## buk, Probable butyrate kinase, Bacteroides thetaiotaomicron

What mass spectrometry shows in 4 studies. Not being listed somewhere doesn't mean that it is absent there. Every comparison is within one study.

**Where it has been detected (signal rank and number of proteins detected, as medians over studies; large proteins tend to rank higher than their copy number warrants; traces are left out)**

• cultured cells (Bacteroides thetaiotaomicron with Agathobacter rectalis) [#1200 of 2000 (1 study)]
• cultured cells [#1200 of 2000 (3 studies, 360 to 1300)]

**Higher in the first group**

• egg-white protein vs glucose as sole carbon source — Bacteroides thetaiotaomicron VPI-5482 cultures in minimal medium — quantified only in Egg white (n=3)
• mucin vs glucose as sole carbon source — Bacteroides thetaiotaomicron VPI-5482 cultures in minimal medium — quantified only in Mucin (n=3)
• rokA deletion in ppGpp0 background vs ppGpp0 alone — whole cells of Bacteroides thetaiotaomicron VPI-5482 — 1.6× (n=6)